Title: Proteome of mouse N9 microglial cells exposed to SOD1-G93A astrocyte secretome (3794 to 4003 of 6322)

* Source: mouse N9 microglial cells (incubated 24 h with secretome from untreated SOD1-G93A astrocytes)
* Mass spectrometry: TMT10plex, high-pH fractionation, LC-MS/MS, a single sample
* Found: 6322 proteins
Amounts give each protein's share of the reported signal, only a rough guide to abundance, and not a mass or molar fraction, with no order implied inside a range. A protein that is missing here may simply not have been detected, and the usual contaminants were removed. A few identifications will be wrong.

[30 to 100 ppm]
Abcc3 (ATP-binding cassette sub-family C member 3) [B2RX12]; ABL2 (Tyrosine-protein kinase) [F8VQH0]; Acbd6 (Acyl-CoA-binding domain-containing protein 6) [Q9D061]; ACYP1 (Acylphosphatase) [E9QJT5]; ADPGK (ADP-dependent glucokinase) [A0A0R4J064]; AK4 (Adenylate kinase 4, mitochondrial) [Q3U489]; AKAP11 (Protein Akap11) [E9Q774]; ALAS1 (5-aminolevulinate synthase) [A0A0R4J0X2]; AMT (Aminomethyltransferase) [A2RSW6]; Ankmy2 (Ankyrin repeat and MYND domain-containing protein 2) [Q3TPE9]; Ankrd13a (Ankyrin repeat domain-containing protein 13A) [Q80UP5]; ANKRD50 (Protein Ankrd50) [D3Z643]; Ap3b2 (AP-3 complex subunit beta-2) [Q9JME5]; AP3M1 (AP-3 complex subunit mu-1) [H7BWY2]; AP5S1 (AP-5 complex subunit sigma-1) [A2ANC6]; ARHGAP30 (Rho GTPase-activating protein 30) [E9QMX7]; ARHGEF10L (Rho guanine nucleotide exchange factor 10-like protein) [A2AWP6]; Armh3 (Armadillo-like helical domain-containing protein 3) [Q6PD19]; Arsa (Arylsulfatase A) [P50428]; Atp13a3 (Polyamine-transporting ATPase 13A3) [Q5XF89]; Babam1 (BRISC and BRCA1-A complex member 1) [Q3UI43]; BAZ2A (Bromodomain adjacent to zinc finger domain protein 2A) [E9Q374]; BFAR (Bifunctional apoptosis regulator) [A0A0R4J040].
Bid (BH3-interacting domain death agonist) [P70444]; Btbd9 (BTB/POZ domain-containing protein 9) [Q8C726]; Cadm4 (Cell adhesion molecule 4) [Q8R464]; Camk1d (Calcium/calmodulin-dependent protein kinase type 1D) [Q8BW96]; CAMSAP2 (Calmodulin-regulated spectrin-associated protein 2) [A0A0A6YY67]; Cant1 (Soluble calcium-activated nucleotidase 1) [Q8VCF1]; Cast (Calpastatin) [P51125]; CDC42BPA (Serine/threonine-protein kinase MRCK alpha) [D3YYN8]; CENPE (Centromere-associated protein E) [E9QKK1]; CLEC16A (Protein CLEC16A) [H7BXB6]; Cmip (C-Maf-inducing protein) [Q9D486]; Cnnm3 (Metal transporter CNNM3) [Q32NY4]; Cnrip1 (CB1 cannabinoid receptor-interacting protein 1) [Q5M8N0]; Coq9 (Ubiquinone biosynthesis protein COQ9, mitochondrial) [Q8K1Z0]; Crym (Ketimine reductase mu-crystallin) [O54983]; Cyba (Cytochrome b-245 light chain) [Q61462]; DAP (Death-associated protein) [Q3U706]; Dck (Deoxycytidine kinase) [P43346]; Dcp1a (mRNA-decapping enzyme 1A) [Q91YD3]; Dctn5 (Dynactin subunit 5) [Q9QZB9]; Dctpp1 (dCTP pyrophosphatase 1) [Q9QY93]; Ddt (D-dopachrome decarboxylase) [O35215]; DENND4A (Protein Dennd4a) [E9Q8V6].
Des (Desmin) [P31001]; DHDDS (Ditrans,polycis-polyprenyl diphosphate synthase ((2E,6E)-farnesyl diphosphate specific)) [A3KGL0]; Dnaja3 (DnaJ homolog subfamily A member 3, mitochondrial) [Q99M87]; DNAJC24 (DnaJ homolog subfamily C member 24) [A2A4A1]; Dnajc25 (DnaJ homolog subfamily C member 25) [A2ALW5]; Dohh (Deoxyhypusine hydroxylase) [Q99LN9]; DOPEY1 (Protein dopey-1) [H7BWZ9]; Dpagt1 (UDP-N-acetylglucosamine--dolichyl-phosphate N-acetylglucosaminephosphotransferase) [P42867]; DRAP1 (Dr1-associated corepressor) [D3YY09]; Dtl (Denticleless protein homolog) [Q3TLR7]; Dym (Dymeclin) [Q8CHY3]; Egfr (Epidermal growth factor receptor) [Q01279]; Entpd7 (Ectonucleoside triphosphate diphosphohydrolase 7) [Q3TCT4]; EPB41 (Protein 4.1) [A2A841]; EPB41L1 (Band 4.1-like protein 1) [A2AUK7]; Exosc5 (Exosome complex component RRP46) [Q9CRA8]; Fadd (FAS-associated death domain protein) [Q61160]; Fahd1 (Oxaloacetate tautomerase FAHD1, mitochondrial) [Q8R0F8]; FAM76B (Protein FAM76B) [D6RG49]; Fbxl20 (F-box/LRR-repeat protein 20) [Q9CZV8]; Fbxo22 (F-box only protein 22) [Q78JE5]; Fbxo6 (F-box only protein 6) [Q9QZN4]; Fbxw11 (F-box/WD repeat-containing protein 11) [Q5SRY7].
FNBP1L (Formin-binding protein 1-like) [E9PUK3]; Fv4 (Retrovirus-related Env polyprotein from Fv-4 locus) [P11370]; Gldc (Glycine dehydrogenase (decarboxylating), mitochondrial) [Q91W43]; GM7298 (Protein Gm7298) [A0A0N4SVU1]; Gmfb (Glia maturation factor beta) [Q9CQI3]; GNG5 (Guanine nucleotide-binding protein subunit gamma) [Q3UKC8]; Gnl3l (Guanine nucleotide-binding protein-like 3-like protein) [Q6PGG6]; GOLIM4 (Golgi integral membrane protein 4) [D3YVW2]; GPN1 (GPN-loop GTPase 1) [Q4VAB2]; Gpr180 (Integral membrane protein GPR180) [Q8BPS4]; Gpx1 (Glutathione peroxidase 1) [P11352]; GSK3B (Glycogen synthase kinase-3 beta) [E9QAQ5]; HACL1 (2-hydroxyacyl-CoA lyase 1) [D3YZ54]; Hexim1 (Protein HEXIM1) [Q8R409]; HINT2 (Histidine triad nucleotide binding protein 2) [Q5M9J2]; Igbp1 (Immunoglobulin-binding protein 1) [Q61249]; INPP4A (Type I inositol 3,4-bisphosphate 4-phosphatase) [D3YUD3]; Itga8 (Integrin alpha-8) [A2ARA8]; J3KMQ6 (Protein 5730455P16Rik); KHK (Ketohexokinase) [A0A0J9YU79]; Leo1 (RNA polymerase-associated protein LEO1) [Q5XJE5]; Letmd1 (LETM1 domain-containing protein 1) [Q924L1]; Lig4 (DNA ligase 4) [Q8BTF7].
Lpp (Lipoma-preferred partner homolog) [Q8BFW7]; Lrrc8d (Volume-regulated anion channel subunit LRRC8D) [Q8BGR2]; LRRFIP2 (Leucine-rich repeat flightless-interacting protein 2) [A0A0G2JEP4]; LSM5 (U6 snRNA-associated Sm-like protein LSm5) [A0A0N4SVK3]; Man2a2 (Alpha-mannosidase 2x) [Q8BRK9]; Map2k7 (Dual specificity mitogen-activated protein kinase kinase 7) [Q8CE90]; MBD3 (Methyl-CpG-binding domain protein 3) [D3YTR4]; Mblac2 (Acyl-coenzyme A thioesterase MBLAC2) [Q8BL86]; Mettl8 (tRNA N(3)-cytidine methyltransferase METTL8, mitochondrial) [A2AUU0]; Mindy1 (Ubiquitin carboxyl-terminal hydrolase MINDY-1) [Q76LS9]; MKNK1 (MAP kinase-interacting serine/threonine kinase 1, isoform CRA_b) [A2A8W8]; Mob2 (MOB kinase activator 2) [Q8VI63]; Mob3a (MOB kinase activator 3A) [Q8BSU7]; Mrpl49 (Large ribosomal subunit protein mL49) [Q9CQ40]; Mrps23 (Small ribosomal subunit protein mS23) [Q8VE22]; Msmo1 (Methylsterol monooxygenase 1) [Q9CRA4]; Mthfs (5-formyltetrahydrofolate cyclo-ligase) [B2KF83]; Myd88 (Myeloid differentiation primary response protein MyD88) [P22366]; Nck2 (Cytoplasmic protein NCK2) [O55033]; Ndufv2 (NADH dehydrogenase [ubiquinone] flavoprotein 2, mitochondrial) [Q9D6J6]; Nfyc (Nuclear transcription factor Y subunit gamma) [P70353]; Ntmt1 (N-terminal Xaa-Pro-Lys N-methyltransferase 1) [Q8R2U4]; Nubp2 (Cytosolic Fe-S cluster assembly factor NUBP2) [Q9R061].
Nup35 (Nucleoporin NUP35) [Q8R4R6]; Otud6b (Deubiquitinase OTUD6B) [Q8K2H2]; Oxsm (3-oxoacyl-[acyl-carrier-protein] synthase, mitochondrial) [Q9D404]; PARG (Poly (ADP-ribose) glycohydrolase, isoform CRA_c) [G3X8U8]; PDPK1 (3-phosphoinositide-dependent protein kinase 1) [F2Z3X6]; Pex10 (Peroxisome biogenesis factor 10) [B1AUE5]; Phldb2 (Pleckstrin homology-like domain family B member 2) [Q8K1N2]; PIGS (GPI transamidase component PIG-S) [Q3V307]; Plekho2 (Pleckstrin homology domain-containing family O member 2) [Q8K124]; Ppp2r5a (Serine/threonine-protein phosphatase 2A 56 kDa regulatory subunit alpha isoform) [Q6PD03]; Ppp2r5c (Serine/threonine-protein phosphatase 2A 56 kDa regulatory subunit gamma isoform) [Q60996]; Prkar2b (cAMP-dependent protein kinase type II-beta regulatory subunit) [P31324]; Prps2 (Ribose-phosphate pyrophosphokinase 2) [Q9CS42]; Psmd9 (26S proteasome non-ATPase regulatory subunit 9) [Q9CR00]; Ptcd2 (Pentatricopeptide repeat-containing protein 2, mitochondrial) [Q8R3K3]; Ptpn7 (Tyrosine-protein phosphatase non-receptor type 7) [Q8BUM3]; PTPRJ (Receptor-type tyrosine-protein phosphatase eta) [A2AWF8]; Q5XFZ0 (UPF0711 protein C18orf21 homolog); Rab3il1 (Guanine nucleotide exchange factor for Rab-3A) [Q8VDV3]; Rabep2 (Rab GTPase-binding effector protein 2) [Q91WG2]; Rabgap1l (Rab GTPase-activating protein 1-like) [A6H6A9]; Rabggtb (Geranylgeranyl transferase type-2 subunit beta) [P53612]; RAD17 (Cell cycle checkpoint protein RAD17) [Q3UYY2].
RAD18 (E3 ubiquitin-protein ligase RAD18) [E9Q392]; RALGAPA2 (Ral GTPase-activating protein subunit alpha-2) [A0A0A0MQD7]; Rbm12b2 (RNA-binding protein 12B-B) [Q66JV4]; Rftn1 (Raftlin) [Q6A0D4]; Rhbdf2 (Inactive rhomboid protein 2) [Q80WQ6]; Rida (2-iminobutanoate/2-iminopropanoate deaminase) [P52760]; Rnaseh2b (Ribonuclease H2 subunit B) [Q80ZV0]; RNF113A2 (Protein Rnf113a2) [Q14B01]; RNF126 (E3 ubiquitin-protein ligase RNF126) [Q3U3G2]; Rpa3 (Replication protein A 14 kDa subunit) [Q9CQ71]; Rpp25l (Ribonuclease P protein subunit p25-like protein) [Q99JH1]; Rragc (Ras-related GTP-binding protein C) [Q99K70]; S100A13 (Protein S100-A13) [A0A0A0MQ90]; Sccpdh (Saccharopine dehydrogenase-like oxidoreductase) [Q8R127]; Scrn2 (Secernin-2) [Q8VCA8]; Sec11c (Signal peptidase complex catalytic subunit SEC11C) [Q9D8V7]; SENP7 (Sentrin-specific protease 7) [E9Q1L5]; Shoc2 (Leucine-rich repeat protein SHOC-2) [O88520]; Siae (Sialate O-acetylesterase) [P70665]; Slc25a46 (Mitochondrial outer membrane protein SLC25A46) [Q9CQS4]; Slc43a2 (Large neutral amino acids transporter small subunit 4) [Q8CGA3]; Slc44a2 (Choline transporter-like protein 2) [Q8BY89]; Slc7a1 (High affinity cationic amino acid transporter 1) [Q09143].
Smarcd1 (SWI/SNF-related matrix-associated actin-dependent regulator of chromatin subfamily D member 1) [Q61466]; Smn1 (Survival motor neuron protein) [P97801]; SNRPC (U1 small nuclear ribonucleoprotein C) [Q569X3]; Snrpd3 (Small nuclear ribonucleoprotein Sm D3) [P62320]; Sorbs3 (Vinexin) [Q9R1Z8]; SOS2 (Son of sevenless homolog 2) [A0A0A0MQ87]; Sp3 (Transcription factor Sp3) [O70494]; SPC25 (Kinetochore protein Spc25) [A2AUT4]; SPCS1 (Signal peptidase complex subunit 1) [A0A0R4J2A1]; Spryd4 (SPRY domain-containing protein 4) [Q91WK1]; SRXN1 (Sulfiredoxin-1) [A2AQU8]; Ssr1 (Translocon-associated protein subunit alpha) [Q9CY50]; Stk11 (Serine/threonine-protein kinase STK11) [Q9WTK7]; Stx8 (Syntaxin-8) [O88983]; STXBP5 (Syntaxin-binding protein 5) [D3Z079]; Tab1 (TGF-beta-activated kinase 1 and MAP3K7-binding protein 1) [Q8CF89]; TACC3 (Transforming acidic coiled-coil-containing protein 3) [Q6NV52]; TAF15 (Protein Taf15) [Q8BQ46]; Taf1c (TATA box-binding protein-associated factor RNA polymerase I subunit C) [Q6PDZ2]; Tbc1d1 (TBC1 domain family member 1) [Q60949]; Tbc1d24 (TBC1 domain family member 24) [Q3UUG6]; Tbc1d5 (TBC1 domain family member 5) [Q80XQ2]; Tdg (G/T mismatch-specific thymine DNA glycosylase) [P56581].
Thtpa (Thiamine-triphosphatase) [Q8JZL3]; TIMM17A (Mitochondrial import inner membrane translocase subunit Tim17-A) [D3Z1K5]; TLK2 (Serine/threonine-protein kinase tousled-like 2) [B1ASU9]; Tmem11 (Transmembrane protein 11, mitochondrial) [Q8BK08]; Tmem245 (Transmembrane protein 245) [B1AZA5]; Tmod2 (Tropomodulin-2) [Q9JKK7]; Tollip (Toll-interacting protein) [Q9QZ06]; Trmu (Mitochondrial tRNA-specific 2-thiouridylase 1) [Q9DAT5]; Uba5 (Ubiquitin-like modifier-activating enzyme 5) [Q8VE47]; Ube2r2 (Ubiquitin-conjugating enzyme E2 R2) [Q6ZWZ2]; Ubfd1 (Ubiquitin domain-containing protein UBFD1) [Q78JW9]; VKORC1L1 (Vitamin K epoxide reductase complex subunit 1-like protein 1) [F8WJJ5]; Vps13b (Intermembrane lipid transfer protein VPS13B) [Q80TY5]; VPS13D (Protein Vps13d) [B1ART1]; Vti1b (Vesicle transport through interaction with t-SNAREs homolog 1B) [O88384]; Wdpcp (WD repeat-containing and planar cell polarity effector protein fritz homolog) [Q8C456]; Wdr45b (WD repeat domain phosphoinositide-interacting protein 3) [Q9CR39]; Wdr46 (WD repeat-containing protein 46) [Q9Z0H1]; Wwc2 (Protein WWC2) [Q6NXJ0]; Zbed5 (SCAN domain containing 3) [B2RPU8]; Zbtb20 (Zinc finger and BTB domain-containing protein 20) [Q8K0L9]; Zc3h14 (Zinc finger CCCH domain-containing protein 14) [Q8BJ05]; ZC3H7B (Protein Zc3h7b) [F8VPP8].
Zfyve16 (Zinc finger FYVE domain-containing protein 16) [Q80U44]; ZMYND11 (Zinc finger MYND domain-containing protein 11) [D3YY85]; Znf22 (Zinc finger protein 22) [Q9ERU3].